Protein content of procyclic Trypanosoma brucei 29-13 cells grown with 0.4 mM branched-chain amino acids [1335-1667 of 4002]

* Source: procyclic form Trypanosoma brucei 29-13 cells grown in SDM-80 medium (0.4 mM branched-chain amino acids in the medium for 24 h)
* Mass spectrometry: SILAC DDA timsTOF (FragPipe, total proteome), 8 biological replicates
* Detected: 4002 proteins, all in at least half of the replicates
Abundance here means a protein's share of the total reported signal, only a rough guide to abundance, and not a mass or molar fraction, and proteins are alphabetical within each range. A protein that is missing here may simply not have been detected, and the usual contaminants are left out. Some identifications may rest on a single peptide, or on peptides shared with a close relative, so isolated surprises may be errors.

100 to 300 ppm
symbol,protein name
ELO1,Fatty acid elongase 1
Tb11.v5.0222,NADH dehydrogenase
Tb11.v5.0391,
Tb11.v5.0487,
TB927.1.2260,"Calpain-like protein, putative"
TB927.1.2600,"Pumillio RNA binding protein, putative"
TB927.1.3260,Uncharacterized protein
Tb927.10.10030,
Tb927.10.10340,
Tb927.10.11210,
Tb927.10.13480,
Tb927.10.14380,
Tb927.10.15000,
Tb927.10.6020,
Tb927.10.6220,
Tb927.10.730,
Tb927.10.8730,
Tb927.10.9890,
Tb927.11.10660,
Tb927.11.1070,
Tb927.11.10780,
Tb927.11.10800,
Tb927.11.1210,
Tb927.11.14560,
Tb927.11.14750,
Tb927.11.15030,
Tb927.11.15800,
Tb927.11.15990,
Tb927.11.2250,
Tb927.11.2260,
Tb927.11.2570,
Tb927.11.3080,
Tb927.11.3300,
Tb927.11.3510,
Tb927.11.4200,
Tb927.11.4420,
Tb927.11.5290,
Tb927.11.5840,
Tb927.11.6420,
Tb927.11.7140,
Tb927.11.8090,
Tb927.2.4130,
Tb927.2.5820,
Tb927.3.1060,
Tb927.3.3630,
Tb927.3.4030,
Tb927.3.5580,
Tb927.4.2010,
Tb927.4.2630,
Tb927.4.3560,
Tb927.4.3660,
Tb927.4.4310,
Tb927.4.4620,
Tb927.4.4650,
Tb927.4.4660,
Tb927.5.1300,
Tb927.5.2150,
Tb927.5.2720,
Tb927.5.3610,
Tb927.6.1550,
Tb927.6.3340,
Tb927.7.2160,
Tb927.7.2740,
Tb927.7.3170,
Tb927.7.3360,
Tb927.7.3430,
Tb927.7.4450,
Tb927.7.7330,
Tb927.7.7450,
Tb927.8.2770,
Tb927.8.3950,
Tb927.8.5630,
Tb927.8.7260,
Tb927.8.7490,
Tb927.8.800,
Tb927.8.8170,
Tb927.8.8310,
Tb927.8.990,
Tb927.9.10520,
Tb927.9.10580,
Tb927.9.11110,
Tb927.9.14470,
Tb927.9.3970,
Tb927.9.5100,
Tb927.9.6040,
Tb927.9.6940,
Tb927.9.7170,

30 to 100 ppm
gene name,name
CFAP43,Cilia- and flagella-associated protein 43
CFAP44,Cilia- and flagella-associated protein 44
Tb05.5K5.40,
Tb10.v4.0036,Leucine carboxyl methyltransferase 1
Tb10.v4.0043,
Tb11.02.5420,NADPH--hemoprotein reductase
Tb11.1390,Transmembrane protein
Tb11.v5.0200,
Tb11.v5.0252,
Tb11.v5.0276,
Tb11.v5.0277,
Tb11.v5.0464,
Tb11.v5.0559,
Tb11.v5.0655,
Tb11.v5.0746,
Tb11.v5.0799,
TB927.1.1420,Uncharacterized protein
TB927.1.1720,PPIase cyclophilin-type domain-containing protein
TB927.1.1730,Treble clef zinc finger domain-containing protein
TB927.1.1960,"Chaperone protein DNAJ, putative"
TB927.1.3070,Uncharacterized protein
TB927.1.3270,BRO1 domain-containing protein
TB927.1.990,Enkurin domain-containing protein
Tb927.10.10700,
Tb927.10.11310,
Tb927.10.12410,
Tb927.10.12660,
Tb927.10.12680,
Tb927.10.12990,
Tb927.10.13130,
Tb927.10.13720,
Tb927.10.14320,
Tb927.10.14390,
Tb927.10.14610,
Tb927.10.14730,
Tb927.10.14860,
Tb927.10.15010,
Tb927.10.15310,
Tb927.10.15640,
Tb927.10.15710,
Tb927.10.1720,
Tb927.10.1890,
Tb927.10.2550,
Tb927.10.3170,
Tb927.10.3630,
Tb927.10.3700,
Tb927.10.4010,
Tb927.10.510,
Tb927.10.5120,
Tb927.10.600,
Tb927.10.6730,
Tb927.10.6810,
Tb927.10.7610,
Tb927.10.770,
Tb927.10.810,
Tb927.10.8240,
Tb927.10.830,
Tb927.10.8910,
Tb927.10.9260,
Tb927.10.9410,
Tb927.10.9780,
Tb927.10.9810,
Tb927.10.9970,
Tb927.11.10260,
Tb927.11.10330,
Tb927.11.10430,
Tb927.11.11210,
Tb927.11.11430,
Tb927.11.11550,
Tb927.11.11700,
Tb927.11.12220,
Tb927.11.13020,
Tb927.11.13270,
Tb927.11.13740,
Tb927.11.13930,
Tb927.11.14870,
Tb927.11.15070,
Tb927.11.15230,
Tb927.11.15430,
Tb927.11.15640,
Tb927.11.15850,
Tb927.11.15880,
Tb927.11.15940,
Tb927.11.16150,
Tb927.11.16220,
Tb927.11.16340,
Tb927.11.16750,
Tb927.11.16810,
Tb927.11.16880,
Tb927.11.1960,
Tb927.11.250,
Tb927.11.2540,
Tb927.11.2750,
Tb927.11.3860,
Tb927.11.4130,
Tb927.11.4320,
Tb927.11.4480,
Tb927.11.4540,
Tb927.11.4880,
Tb927.11.4920,
Tb927.11.5230,
Tb927.11.5940,
Tb927.11.6050,
Tb927.11.6360,
Tb927.11.6660,
Tb927.11.6710,
Tb927.11.6780,
Tb927.11.7420,
Tb927.11.7600,
Tb927.11.7707,
Tb927.11.8030,
Tb927.11.8100,
Tb927.11.8230,
Tb927.11.8310,
Tb927.11.9170,
Tb927.11.9490,
Tb927.11.9670,
Tb927.11.9780,
Tb927.2.1180,
Tb927.2.2120,
Tb927.2.2130,
Tb927.2.4330,
Tb927.2.4870,
Tb927.2.5030,
Tb927.2.5850,
Tb927.3.1600,
Tb927.3.1970,
Tb927.3.2670,
Tb927.3.2680,
Tb927.3.2750,
Tb927.3.3220,
Tb927.3.3300,
Tb927.3.3540,
Tb927.3.3610,
Tb927.3.5020,
Tb927.3.5310,
Tb927.3.5490,
Tb927.3.5550,Intraflagellar transport protein 27 homolog
Tb927.3.800,
Tb927.4.1220,
Tb927.4.1630,
Tb927.4.1720,
Tb927.4.2300,
Tb927.4.2360,
Tb927.4.2540,
Tb927.4.3300,
Tb927.4.3310,
Tb927.4.3450,
Tb927.4.3620,
Tb927.4.4700,
Tb927.4.5040,
Tb927.4.600,
Tb927.4.750,
Tb927.5.1280,
Tb927.5.1360,
Tb927.5.1820,
Tb927.5.1900,
Tb927.5.2190,
Tb927.5.2290,
Tb927.5.2850,
Tb927.5.2950,
Tb927.5.3010,
Tb927.5.3230,
Tb927.5.3340,
Tb927.5.3430,
Tb927.5.3580,
Tb927.6.1080,
Tb927.6.1440,
Tb927.6.1660,
Tb927.6.1780,
Tb927.6.1990,
Tb927.6.2700,
Tb927.6.3110,
Tb927.6.3140,
Tb927.6.3290,
Tb927.6.3930,
Tb927.6.3940,
Tb927.6.4070,
Tb927.6.4340,
Tb927.6.4520,
Tb927.6.4710,
Tb927.6.840,
Tb927.7.1500,
Tb927.7.3630,
Tb927.7.3770,
Tb927.7.4240,
Tb927.7.4270,
Tb927.7.4460,
Tb927.7.5760,
Tb927.7.6220,
Tb927.7.6340,
Tb927.7.6360,
Tb927.7.7030,
Tb927.7.7080,
Tb927.7.7300,
Tb927.7.970,
Tb927.8.1080,
Tb927.8.1710,
Tb927.8.2050,
Tb927.8.2240,
Tb927.8.3340,
Tb927.8.3620,
Tb927.8.4230,
Tb927.8.4280,
Tb927.8.4610,
Tb927.8.5180,
Tb927.8.5200,
Tb927.8.5490,
Tb927.8.5510,
Tb927.8.5560,
Tb927.8.5970,
Tb927.8.6080,
Tb927.8.610,
Tb927.8.920,
Tb927.9.10350,
Tb927.9.10500,
Tb927.9.10880,
Tb927.9.10920,
Tb927.9.11000,
Tb927.9.11260,
Tb927.9.11910,
Tb927.9.12170,
Tb927.9.13340,
Tb927.9.1340,
Tb927.9.13510,
Tb927.9.15490,
Tb927.9.1600,
Tb927.9.1750,
Tb927.9.1780,
Tb927.9.1980,
Tb927.9.2450,
Tb927.9.2490,
Tb927.9.3130,
Tb927.9.3280,
Tb927.9.4080,
Tb927.9.4850,
Tb927.9.6210,
Tb927.9.6510,
Tb927.9.6560,
Tb927.9.6650,
Tb927.9.7080,
Tb927.9.8160,
Tb927.9.9260,
Tb927.9.9550,
Tb927.9.9750,
ZC3H20,RNA-binding protein ZC3H20